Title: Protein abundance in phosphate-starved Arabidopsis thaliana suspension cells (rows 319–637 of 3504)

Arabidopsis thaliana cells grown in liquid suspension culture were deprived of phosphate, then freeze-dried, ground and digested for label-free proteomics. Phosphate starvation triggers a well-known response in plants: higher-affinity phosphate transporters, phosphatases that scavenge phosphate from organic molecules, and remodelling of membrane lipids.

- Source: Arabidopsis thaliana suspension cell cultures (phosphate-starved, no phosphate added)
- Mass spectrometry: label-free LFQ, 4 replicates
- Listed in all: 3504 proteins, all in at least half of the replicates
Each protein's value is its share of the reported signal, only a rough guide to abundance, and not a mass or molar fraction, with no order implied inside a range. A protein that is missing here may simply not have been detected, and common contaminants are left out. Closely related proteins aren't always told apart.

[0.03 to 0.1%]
Gene name	Protein name
AAE15	Long-chain-fatty-acid--[acyl-carrier-protein] ligase AEE15, chloroplastic
AAE3	Oxalate--CoA ligase
AAE7	Acetate/butyrate--CoA ligase AAE7, peroxisomal
ABCG36/ABCG35	ABC transporter G family member 36
ACX4	Acyl-coenzyme A oxidase 4, peroxisomal
ADF3	Actin-depolymerizing factor 3
ADNT1	Mitochondrial adenine nucleotide transporter ADNT1
AGT2	Alanine--glyoxylate aminotransferase 2 homolog 1, mitochondrial
AHB1	Anaerobic nitrite reductase AHB1
AIG2B	Protein AIG2 B
AIM1	Peroxisomal fatty acid beta-oxidation multifunctional protein AIM1
AKHSDH1	Bifunctional aspartokinase/homoserine dehydrogenase 1, chloroplastic
AKR4C8	Aldo-keto reductase family 4 member C8
ALDH10A9	Aminoaldehyde dehydrogenase ALDH10A9, peroxisomal
ALDH12A1	Delta-1-pyrroline-5-carboxylate dehydrogenase 12A1, mitochondrial
ALDH5F1	Succinate-semialdehyde dehydrogenase, mitochondrial
APA1	Aspartic proteinase A1
APS4	ATP sulfurylase 4, chloroplastic
APXS	L-ascorbate peroxidase S, chloroplastic/mitochondrial
ARD3/ARD2	Acireductone dioxygenase 3
At1g07660	Histone H4
At1g09620	Leucine--tRNA ligase, cytoplasmic
At1g09640	Probable elongation factor 1-gamma 1
At1g24360	3-oxoacyl-[acyl-carrier-protein] reductase, chloroplastic
At1g29880	Glycine--tRNA ligase, mitochondrial 1
AT1G49670.1	ARP protein (REF)
At1g52360	Coatomer subunit beta'-2
At1g54690/At1g08880/At3g20670	Probable histone H2AXb
At1g60420	Probable nucleoredoxin 1
At1g63210	Transcription elongation factor SPT6-like
AT1G70770.2	transmembrane protein (Protein of unknown function DUF2359%2C transmembrane)
At2g22400	S-adenosyl-L-methionine-dependent methyltransferases superfamily protein
AT2G32520	alpha/beta-Hydrolases superfamily protein
AT2G35040	AICARFT/IMPCHase bienzyme family protein
At2g36580	Pyruvate kinase family protein
At2g37690	phosphoribosylaminoimidazole carboxylase%2C putative / AIR carboxylase
At3g02880	Probable inactive receptor kinase At3g02880
At3g08943	ARM repeat superfamily protein
AT3G12050	Aha1 domain-containing protein
At3g12800	Peroxisomal 2,4-dienoyl-CoA reductase [(3E)-enoyl-CoA-producing]
At3g17940	Galactose mutarotase-like superfamily protein
At3g24170	Glutathione reductase, cytosolic
At3g45770	Enoyl-[acyl-carrier-protein] reductase, mitochondrial
At3g47520	Malate dehydrogenase, chloroplastic
AT3G53750.2	actin 3
At3g55430	O-Glycosyl hydrolases family 17 protein
At3g56460	GroES-like zinc-binding alcohol dehydrogenase family protein
At3g58140	Phenylalanine--tRNA ligase, chloroplastic/mitochondrial
AT3G60450	Phosphoglycerate mutase family protein
AT3G62360	Carbohydrate-binding-like fold
At4g13780	Methionine--tRNA ligase, cytoplasmic
At4g20830	Berberine bridge enzyme-like 19
At4g22670	FAM10 family protein At4g22670
At4g24830	Argininosuccinate synthase, chloroplastic
At4g28440	Uncharacterized protein At4g28440
At4g30010	ATP-dependent RNA helicase
At4g31490	Coatomer subunit beta-2
At4g34450	Coatomer subunit gamma
At5g05010	Coatomer subunit delta
At5g08530	NADH dehydrogenase [ubiquinone] flavoprotein 1, mitochondrial
At5g14590	Isocitrate dehydrogenase [NADP], chloroplastic/mitochondrial
AT5G20950	Glycosyl hydrolase family protein
AT5G25754	RNA polymerase I-associated factor PAF67
AT5G36210.1	alpha/beta-Hydrolases superfamily protein
At5g39410	Probable mitochondrial saccharopine dehydrogenase-like oxidoreductase At5g39410
AT5G40450	A-kinase anchor-like protein
AT5G41970.1	Metal-dependent protein hydrolase
At5g52840	Probable NADH dehydrogenase [ubiquinone] 1 alpha subcomplex subunit 5, mitochondrial
At5g58330	Malate dehydrogenase [NADP], chloroplastic
AT5G59840.1	Ras-related small GTP-binding family protein
At5g65750	2-oxoglutarate dehydrogenase%2C E1 component
ATP4	ATP synthase protein MI25
atpB	ATP synthase subunit beta, chloroplastic
BAM5	Beta-amylase 5
BCCP1	Biotin carboxyl carrier protein of acetyl-CoA carboxylase 1, chloroplastic
BIG5	Brefeldin A-inhibited guanine nucleotide-exchange protein 5
CAC3	Acetyl-coenzyme A carboxylase carboxyl transferase subunit alpha, chloroplastic
CARB	Carbamoyl phosphate synthase arginine-specific large chain, chloroplastic
CAS	Exportin-2
CAT2	Catalase-2
CCD1	Carotenoid 9,10(9',10')-cleavage dioxygenase 1
CCH	Copper transport protein CCH
CML14	Probable calcium-binding protein CML14
CPEFG	Elongation factor G, chloroplastic
CPN60B3	Chaperonin 60 subunit beta 3, chloroplastic
CSP2	Cold shock protein 2
CSY2	Citrate synthase 2, peroxisomal
CUL1	Cullin-1
CYC1-1	Cytochrome c1 1, heme protein, mitochondrial
CYS6	Cysteine proteinase inhibitor 6
CYSC1	Bifunctional L-3-cyanoalanine synthase/cysteine synthase C1, mitochondrial
DAP	LL-diaminopimelate aminotransferase, chloroplastic
DAPF	Diaminopimelate epimerase, chloroplastic
DDI1	Protein DNA-DAMAGE INDUCIBLE 1
DHAD	Dihydroxy-acid dehydratase, chloroplastic
DHAR2	Glutathione S-transferase DHAR2
DHQS	3-dehydroquinate synthase, chloroplastic
DJ1A	Protein DJ-1 homolog A
DRP1A	Phragmoplastin DRP1A
DRP1C	Phragmoplastin DRP1C
DRP2B	Dynamin-2B
DRP3B	Dynamin-related protein 3B
DSK2B	Ubiquitin domain-containing protein DSK2b
E1 ALPHA	Pyruvate dehydrogenase E1 component subunit alpha-1, mitochondrial
EIF(ISO)4G1	Eukaryotic translation initiation factor isoform 4G-1
EIF4A3	Eukaryotic initiation factor 4A-III homolog
EIF6-2	Eukaryotic translation initiation factor 6-2
ELF5A-2	Eukaryotic translation initiation factor 5A-2
EMB1027	Arginine--tRNA ligase, chloroplastic/mitochondrial
EMB1467	NADH dehydrogenase [ubiquinone] iron-sulfur protein 1, mitochondrial
EMB2360	Glutathione reductase, chloroplastic
ERD14	Dehydrin ERD14
FAX3	Protein FATTY ACID EXPORT 3, chloroplastic
FMT	Clustered mitochondria protein
GAMMACAL2	Gamma carbonic anhydrase-like 2, mitochondrial
GAPCP1	Glyceraldehyde-3-phosphate dehydrogenase GAPCP1, chloroplastic
GASA1	Gibberellin-regulated protein 1
GDH1	Glutamate dehydrogenase 1
GDI1	Guanosine nucleotide diphosphate dissociation inhibitor 1
GLX1	Lactoylglutathione lyase GLX1
GRF4	14-3-3-like protein GF14 phi
GRF7	14-3-3-like protein GF14 nu
GRXC2	Glutaredoxin-C2
GSH2	Glutathione synthetase, chloroplastic
HACL	2-hydroxyacyl-CoA lyase
HDT2	Histone deacetylase HDT2
HDT3	Histone deacetylase HDT3
HIR2	Hypersensitive-induced response protein 2
HISN4	Imidazole glycerol phosphate synthase hisHF, chloroplastic
HOP2	Hsp70-Hsp90 organizing protein 2
HS1	Stress-response A/B barrel domain-containing protein HS1
HSK	Homoserine kinase
HSP70-17	Heat shock 70 kDa protein 17
HSP70-4	Heat shock 70 kDa protein 4
HSP70-7	Heat shock 70 kDa protein 7, chloroplastic
HXK1	Hexokinase-1
IBI1	Aspartate--tRNA ligase 2, cytoplasmic
IBR3	Probable acyl-CoA dehydrogenase IBR3
IDH5	Isocitrate dehydrogenase [NAD] catalytic subunit 5, mitochondrial
IMPA1	Importin subunit alpha-1
IMPA2	Importin subunit alpha-2
IPMS1	2-isopropylmalate synthase 1, chloroplastic
IPS2	Inositol-3-phosphate synthase isozyme 2
KAB1	Probable voltage-gated potassium channel subunit beta
KPNB1	Importin subunit beta-1
LACS4	Long chain acyl-CoA synthetase 4
LACS7	Long chain acyl-CoA synthetase 7, peroxisomal
LAP2	Leucine aminopeptidase 2, chloroplastic
LTA2	Dihydrolipoyllysine-residue acetyltransferase component 4 of pyruvate dehydrogenase complex, chloroplastic
LTA3	Dihydrolipoyllysine-residue acetyltransferase component 1 of pyruvate dehydrogenase complex, mitochondrial
LYSA2	Diaminopimelate decarboxylase 2, chloroplastic
MBD10	Methyl-CpG-binding domain-containing protein 10
MDAR2	Monodehydroascorbate reductase 2
MEFG1	Elongation factor G-1, mitochondrial
Mge1	GrpE protein homolog 1, mitochondrial
Mge2	GrpE protein homolog 2, mitochondrial
MIC60	MICOS complex subunit MIC60, mitochondrial
MIRO1	Mitochondrial Rho GTPase 1
MORF8	Multiple organellar RNA editing factor 8, chloroplastic/mitochondrial
MPA1	Puromycin-sensitive aminopeptidase
MPT3	Mitochondrial phosphate carrier protein 3, mitochondrial
MSD1	Superoxide dismutase [Mn] 1, mitochondrial
MTHFR1	Methylenetetrahydrofolate reductase (NADH) 1
MTHFR2	Methylenetetrahydrofolate reductase (NADH) 2
MTK	Methylthioribose kinase
MUR1	GDP-mannose 4,6 dehydratase 2
MVD1	Diphosphomevalonate decarboxylase MVD1, peroxisomal
NAA15	N-terminal acetyltransferase A complex auxiliary subunit NAA15
NAD-ME2	NAD-dependent malic enzyme 2, mitochondrial
NAD7	NADH dehydrogenase [ubiquinone] iron-sulfur protein 2
NADP-ME2	NADP-dependent malic enzyme 2
NAP1;1	Nucleosome assembly protein 1;1
NAP1;2	Nucleosome assembly protein 1;2
NDB4	External alternative NAD(P)H-ubiquinone oxidoreductase B4, mitochondrial
NIFS1	Cysteine desulfurase, mitochondrial
NIR1	Ferredoxin--nitrite reductase, chloroplastic
NIT1	Nitrilase 1
NOP5-2	Probable nucleolar protein 5-2
NRPD1	DNA-directed RNA polymerase IV subunit 1
NUDT3	Nudix hydrolase 3
NUP155	Nuclear pore complex protein NUP155
OASC	Cysteine synthase, mitochondrial
OEP24B	Outer envelope pore protein 24B, chloroplastic
OMR1	Threonine dehydratase biosynthetic, chloroplastic
OOP	Organellar oligopeptidase A, chloroplastic/mitochondrial
OST48	Dolichyl-diphosphooligosaccharide--protein glycosyltransferase 48 kDa subunit
OXP1	5-oxoprolinase 1
PAA1	Proteasome subunit alpha type-6-A
PAB1/PAB2	Proteasome subunit alpha type-2-A
PAB2	Polyadenylate-binding protein 2
PAB4	Polyadenylate-binding protein 4
PAC1	Proteasome subunit alpha type-4-A
PAE1	Proteasome subunit alpha type-5-A
PAF1	Proteasome subunit alpha type-1-A
PAG1	Proteasome subunit alpha type-3
PAP10	Purple acid phosphatase 10
PAP17	Purple acid phosphatase 17
PBF1	Proteasome subunit beta type-1
PCAP1	Plasma membrane-associated cation-binding protein 1
PCBER1	Phenylcoumaran benzylic ether reductase 1
PCK1	Phosphoenolpyruvate carboxykinase (ATP) 1
PDF2.2	Defensin-like protein 2
PDIL1-1	Protein disulfide isomerase-like 1-1
PDX13	Pyridoxal 5'-phosphate synthase subunit PDX1.3
PER37	Peroxidase 37
PFK5	ATP-dependent 6-phosphofructokinase 5, chloroplastic
PFP-BETA1	Pyrophosphate--fructose 6-phosphate 1-phosphotransferase subunit beta 1
PGI1	Glucose-6-phosphate isomerase 1, chloroplastic
PGIC	Glucose-6-phosphate isomerase, cytosolic
PHB1	Prohibitin-1, mitochondrial
PHB3	Prohibitin-3, mitochondrial
PHF1	SEC12-like protein 1
PHS1	Alpha-glucan phosphorylase 1
PIN1	Peptidyl-prolyl cis-trans isomerase Pin1
PKP2	Plastidial pyruvate kinase 2
PMDH1	Malate dehydrogenase 1, peroxisomal
PME3	Pectinesterase/pectinesterase inhibitor 3
POP2	Gamma-aminobutyrate transaminase POP2, mitochondrial
PP2AA2	Serine/threonine-protein phosphatase 2A 65 kDa regulatory subunit A beta isoform
PPA4	Soluble inorganic pyrophosphatase 4
PPA6	Soluble inorganic pyrophosphatase 6, chloroplastic
PREP1	Presequence protease 1, chloroplastic/mitochondrial
PRF2	Profilin-2
PRXIIB	Peroxiredoxin-2B
PUR5	Phosphoribosylformylglycinamidine cyclo-ligase, chloroplastic
PUR7	Phosphoribosylaminoimidazole-succinocarboxamide synthase, chloroplastic
PYD1	Dihydropyrimidine dehydrogenase (NADP(+)), chloroplastic
PYRB	Aspartate carbamoyltransferase, chloroplastic
QCR7-1	Cytochrome b-c1 complex subunit 7-1, mitochondrial
RABA1C	Ras-related protein RABA1c
RABC1	Ras-related protein RABC1
RABD2B	Ras-related protein RABD2b
RABH1B	Ras-related protein RABH1b
RACK1B	Small ribosomal subunit protein RACK1y
RAD23D	Ubiquitin receptor RAD23d
RANGAP1	RAN GTPase-activating protein 1
RD21A	Cysteine proteinase RD21A
RGGC	RGG repeats nuclear RNA binding protein C
RGP1	UDP-arabinopyranose mutase 1
RH11	DEAD-box ATP-dependent RNA helicase 11
RH38	DEAD-box ATP-dependent RNA helicase 38
RH53	DEAD-box ATP-dependent RNA helicase 53, mitochondrial
RIDA	Reactive Intermediate Deaminase A, chloroplastic
RIN1	RuvB-like protein 1
RPL10C	Large ribosomal subunit protein uL16x
RPL13AA	Large ribosomal subunit protein uL13z
RPL15A/RPL15B	Large ribosomal subunit protein eL15z
RPL17A/RPL17B	Large ribosomal subunit protein uL22z
RPL18AB	Large ribosomal subunit protein eL20y
RPL19A	Large ribosomal subunit protein eL19x
RPL22C	Large ribosomal subunit protein eL22y
RPL23AB/RPL23AA	Large ribosomal subunit protein uL23y
RPL27AC	Large ribosomal subunit protein uL15x
RPL28A	Large ribosomal subunit protein eL28z
RPL4D	Large ribosomal subunit protein uL4y
RPL7C	Large ribosomal subunit protein uL30x
RPN11	26S proteasome non-ATPase regulatory subunit 14 homolog
RPN2A	26S proteasome non-ATPase regulatory subunit 1 homolog A
RPN5A	26S proteasome non-ATPase regulatory subunit 12 homolog A
RPN6	26S proteasome non-ATPase regulatory subunit 11 homolog
RPN7	26S proteasome non-ATPase regulatory subunit 6 homolog
RPN9A	26S proteasome non-ATPase regulatory subunit 13 homolog A
RPP2A	Large ribosomal subunit protein P2z
RPS11A	Small ribosomal subunit protein uS17z
RPS12A	Small ribosomal subunit protein eS12z
RPS13B	Small ribosomal subunit protein uS15y
RPS16C	Small ribosomal subunit protein uS9x
RPS17D	Small ribosomal subunit protein eS17w
RPS19A	Small ribosomal subunit protein eS19z
RPS25B	Small ribosomal subunit protein eS25y
RPS27A/RPS27B	Small ribosomal subunit protein eS27z
RPS28A	Small ribosomal subunit protein eS28z/eS28y
RPS2C	Small ribosomal subunit protein uS5x
RPS3A	Small ribosomal subunit protein uS3z
RPS3AB	Small ribosomal subunit protein eS1y
RPS7A	Small ribosomal subunit protein eS7z
RPT1A	26S proteasome regulatory subunit 7 homolog A
RPT2A/RPT2B	26S proteasome regulatory subunit 4 homolog A
RPT3	26S proteasome regulatory subunit 6B homolog
RPT6A/RPT6B	26S proteasome regulatory subunit 8 homolog A
SDH2-1	Succinate dehydrogenase [ubiquinone] iron-sulfur subunit 1, mitochondrial
SDH5	Succinate dehydrogenase subunit 5, mitochondrial
SHM2	Serine hydroxymethyltransferase 2, mitochondrial
SHM3	Serine hydroxymethyltransferase 3, chloroplastic
SHM4	Serine hydroxymethyltransferase 4
SKS2	Monocopper oxidase-like protein SKS2
SKU5	Monocopper oxidase-like protein SKU5
SPDSYN1	Spermidine synthase 1
SSU1	3-isopropylmalate dehydratase small subunit 1
STR1	Thiosulfate/3-mercaptopyruvate sulfurtransferase 1, mitochondrial
TEB	Protein TEEBE
TIC110	Protein TIC110, chloroplastic
TIF3A1	Eukaryotic translation initiation factor 3 subunit A
TIF3C1	Eukaryotic translation initiation factor 3 subunit C
TIF3I1	Eukaryotic translation initiation factor 3 subunit I
TIM	Triosephosphate isomerase, chloroplastic
TIM8	Mitochondrial import inner membrane translocase subunit TIM8
TKL-2	Transketolase-2, chloroplastic
TMN3	Transmembrane 9 superfamily member 3
TOC159	Translocase of chloroplast 159, chloroplastic
TOC75-3	Protein TOC75-3, chloroplastic
TRN1	Transportin-1
TSB1	Tryptophan synthase beta chain 1, chloroplastic
TUBB7	Tubulin beta-7 chain
TUBB8	Tubulin beta-8 chain
TWN2	Valine--tRNA ligase, mitochondrial 1
UBA1	Ubiquitin-activating enzyme E1 1
UBP13	Ubiquitin C-terminal hydrolase 13
UBP14	Ubiquitin carboxyl-terminal hydrolase 14
UBP6	Ubiquitin carboxyl-terminal hydrolase 6
UCR1-1/UCR1-2	Cytochrome b-c1 complex subunit Rieske-1, mitochondrial
UGD2	UDP-glucose 6-dehydrogenase 2
VCS	Enhancer of mRNA-decapping protein 4
VHA-C	V-type proton ATPase subunit C
VLN4	Villin-4
XPO1	Protein EXPORTIN 1A
XTH24	Xyloglucan endotransglucosylase/hydrolase protein 24
XTH4	Xyloglucan endotransglucosylase/hydrolase protein 4
YMF19	ATP synthase protein YMF19